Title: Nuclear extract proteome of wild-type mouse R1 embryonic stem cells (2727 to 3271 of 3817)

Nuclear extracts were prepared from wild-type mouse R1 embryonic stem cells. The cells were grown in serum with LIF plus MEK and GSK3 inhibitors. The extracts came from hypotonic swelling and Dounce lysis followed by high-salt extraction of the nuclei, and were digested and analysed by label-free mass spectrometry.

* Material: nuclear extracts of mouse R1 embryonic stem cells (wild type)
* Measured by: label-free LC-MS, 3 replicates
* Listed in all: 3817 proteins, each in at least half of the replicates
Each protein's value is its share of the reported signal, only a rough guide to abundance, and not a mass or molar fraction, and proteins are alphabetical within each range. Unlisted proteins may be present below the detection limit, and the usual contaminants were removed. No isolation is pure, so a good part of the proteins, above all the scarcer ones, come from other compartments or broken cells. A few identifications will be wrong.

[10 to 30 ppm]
* 2900026A02Rik
* Aars2
* Abcc1
* Abcd3
* Abcg2
* Acadvl
* Acat1
* Acox1
* Adarb1
* Agpat2
* Ajuba
* Ak1
* Ammecr1
* Ap1g1
* Ap1m1
* Apoe
* Apoo
* Aptx
* Arhgap17
* Arhgap35
* Arl14ep
* Arl6ip4
* Arl6ip6
* Asf1b
* Asxl1
* Asxl2
* Atic
* Atl2
* Atl3
* Atp6ap2
* Atp6v1f
* Atp6v1g1
* Atxn7l3
* Aup1
* Babam1
* Bag1
* Bckdk
* Bcor
* Bicra
* Brpf1
* Brsk2
* Bub1b
* Bud23
* Capn1
* Carmil1
* Carnmt1
* Cars1
* Cbx1
* Cbx2
* Ccdc97
* Ccnc
* Ccne1
* Cdc26
* Cdc37
* Cdc42bpb
* Cdca3
* Cdipt
* Cdk5rap2
* Cdyl
* Cebpzos
* Cenpo
* Cenpp
* Cep170
* Cep55
* Cers5
* Chchd10
* Chchd3
* Chchd7
* Chmp4b
* Chp1
* Cic
* Cisd3
* Cluh
* Cnot10
* Cnot9
* Cnpy2
* Cnpy3
* Coa7
* Cope
* Cops5
* Cops7a
* Cops8
* Cox15
* Cpne3
* Cpt2
* Cript
* Csnk1e
* Cth
* Ctps1
* Cul7
* Cxxc5
* Dab2ip
* Dars2
* Dcaf7
* Dctn4
* Dctn6
* Ddb2
* Ddx19b
* Dennd2b
* Depdc7
* Derpc
* Dhrs1
* Dhx29
* Dhx40
* Dip2b
* Dnajc11
* Dnajc5
* Dock1
* Dock7
* DSCC1
* Dut
* Dync2h1
* Eci2
* Efl1
* Eif2b1
* Eif2b2
* Eif2b3
* Eif2b4
* Eif2b5
* Eif4a2
* Elmo2
* Elovl5
* Elp2
* Elp3
* Emc3
* Emc8
* Eml4
* Epb41l1
* Epha4
* Epn2
* Eras
* Erp44
* Ess2
* Esyt1
* Etv5
* F11r
* Fam133b
* Fam210a
* Fasn
* Fbxo11
* Fbxo28
* Fbxo38
* Fbxo5
* Fcf1
* Fis1
* Fkbp11
* Fkbp5
* Foxn2
* Foxo3
* Fxr2
* Gab1
* Gas2l3
* Gcsh
* Gdf3
* Gemin4
* Gipc1
* Glo1
* Gm45927
* Gnai3
* Golga5
* Gorasp2
* Got1
* Gpaa1
* Gps1
* Grtp1
* Gsr
* Hacd3
* Hagh
* Haus3
* Haus5
* Haus7
* Haus8
* Hdgfl3
* Heatr3
* Hexa
* Hint1
* Hsd17b11
* Iars1
* Ibtk
* Ide
* Igf2r
* Ipo4
* Iqgap2
* Iscu
* Itgav
* Itpr3
* Jmjd6
* Kat7
* Kctd18
* Kif5b
* Krt8
* Lgals1
* Lgals3
* Limk2
* Llgl1
* Lmf2
* Lnpep
* Lrch2
* Lrch4
* Lsm14b
* Lsm5
* Map2k1
* Map7d2
* Marcksl1
* Mavs
* Mbd2
* Mcm8
* Me2
* Mecp2
* Med10
* Med11
* Med13
* Med18
* Med22
* Med31
* Med6
* Mettl14
* Mettl18
* Mfn1
* Mier1
* Misp3
* Mkrn2
* Mmtag2
* Mob1a/Mob1b
* Mogs
* Mpc2
* Mpnd
* Mpp1
* Mras
* Mrpl18
* Mrpl20
* Mrpl27
* Mrpl30
* Mrpl33
* Mrpl34
* Mrpl35
* Mrpl51
* Mrpl54
* Mrpl55
* Mrps16
* Mrps18c
* Msantd2
* Msantd4
* Msl2
* Mtfr1l
* Mtg1
* Mtm1
* Mtmr12
* Mtmr2
* Mtmr9
* Mtnap1
* Mvb12a
* Myadm
* Myl1/Myl3
* Myo5a
* N4bp2l2
* Naa10
* Naa20
* Naga
* Ncbp2as2
* Ncoa3
* Ncstn
* Ndufa11
* Ndufa6
* Ndufaf1
* Ndufb3
* Ndufb5
* Ndufb8
* Ndufs6
* Necap1
* Nectin1
* Nemp1
* Nfxl1
* Ngrn
* Nherf1
* Nherf2
* Nkap
* Nnt
* Npc2
* Nptn
* Nr2c2
* Nsd2
* Nsl1
* Nup42
* Ormdl2
* Oxa1l
* Oxct1
* Oxsr1
* Palb2
* Park7
* Pcbp4
* Pcif1
* Pck2
* Pcyox1
* Pdcd2l
* Pdcd7
* Pelo
* Pfdn2
* Pgd
* Phgdh
* Pi4ka
* Pias1
* Pipox
* Plod1
* Plod3
* Plpbp
* Pmf1
* Pms2
* Pold3
* Pole4
* Ppat
* Ppp1r18
* Ppp4r3a
* Prdm15
* Preb
* Prkar1a
* Prkar2a
* Prpf40b
* Psma2
* Psmb3
* Psmb6
* Psmc1
* Psmc2
* Psmd1
* Psmd12
* Psmd14
* Psmd3
* Psmd4
* Ptges2
* Ptgfrn
* Ptk2
* Q3TQI7 – Splicing factor C9orf78 homolog
* Qars1
* Qtrt1
* Rab21
* Rab23
* Rab35
* Rara
* Rars2
* Rb1
* Rbbp8
* Rbm12
* Rbms1
* Rdh11
* Rdh13
* Rfx7
* Rhot2
* Ring1
* Rnf113a2
* Rnf138
* Rnf169
* Rpp25l
* Rps21
* Rras2
* Rrm2
* Rtn3
* Samm50
* Scml2
* Sco1
* Sde2
* Sec11a
* Sec24a
* Senp2
* Senp6
* Septin6
* Septin8
* Setx
* Sh3pxd2b
* Shmt1
* Slc16a3
* Slc25a15
* Slx4
* Smarca1
* Snapc3
* Soat1
* Spats2
* Spcs3
* Specc1l
* Spg7
* Sptlc1
* Sptlc2
* Spty2d1
* Srm
* Ssr4
* Stk10
* Stub1
* Stxbp2
* Sucla2
* Taf1a
* Taf1b
* Tcf3
* Tdrp
* Tfb1m
* Tfe3
* Tfpt
* Tgif2
* Timm10b
* Timm17a
* Tle4/Tle1
* Tm9sf3
* Tm9sf4
* Tm9sf5
* Tmed7
* Tmem11
* Tmem165
* Tmem237
* Tmem97
* Tmtc3
* Tmx3
* Tnpo2
* Top3b
* Tor1aip2
* Tpm1
* Tpp1
* Tppp3
* Tram1
* Tsg101
* Tssc4
* Ttc14
* Tubb3
* Tubb6
* Tubgcp2
* Txn2
* Txndc5
* Txnl1
* Uaca
* Uba2
* Ube2m
* Ufl1
* Umps
* Upf2
* Uqcc2
* Uqcrq
* Usp37
* Usp8
* Usp9x
* Utp23
* Utrn
* Vac14
* Vamp3
* Vma12
* Vmp1
* Vps26b
* Vps28
* Vrk2
* Wars1
* Wdr55
* Wdr83
* Yju2b
* Ythdf1
* Zbed4
* Zbtb39
* Zbtb40
* Zbtb7a
* Zc3h10
* Zc3h8
* Zcchc7
* Zfand1
* Zfp37
* Zfp91
* Zfp997
* Zfx
* Zkscan3
* Zmat5
* Zmym5
* Znf385a
* Znf518b
* Znf592
* Znf598
* Znf639
* Znf691
* Znf740
* Znhit6
* Zranb3
* Zrsr2-ps1
* Zwint

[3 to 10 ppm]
* Aar2
* Abhd10
* Abl1
* Adss2
* Anapc16
* Ap3s1
* Armc8
* Bag6
* C2cd5
* Cadm1
* Cdyl2
* Chmp2b
* Creld1
* Dgcr8
* Diaph3
* Dsn1
* Dusp12
* Eif3j1/Eif3j2
* Emc7
* Epn1
* Eya3
* Fam169a
* Fancg
* Foxred1
* Frmd8
* Fxyd6
* Gsta4
* Hebp1
* Hltf
* Kat2b
* Kif18a
* Lama5
* Lonp2
* Med13l
* Med9
* Mtif3
* Mtnd1
* Mynn
* Numb
* Numbl
* Pcgf1
* Pik3r4
* Plcd1
* Ppfia1
* Ppp4c
* Ppp4r2
* Ppt1
* Rexo1
* Rpusd3
* Rxra
* Setd3
* Slc44a1
* Smtn
* Snapc2
* Src
* Tacc3
* Tcf7
* Tigar
* Tprn
* Traf4
* Tsn
* Tuba4a
* Ubfd1
* Ufc1
* Xaf1
* Zeb1
* Zfhx3
* Zfpl1
* Znhit1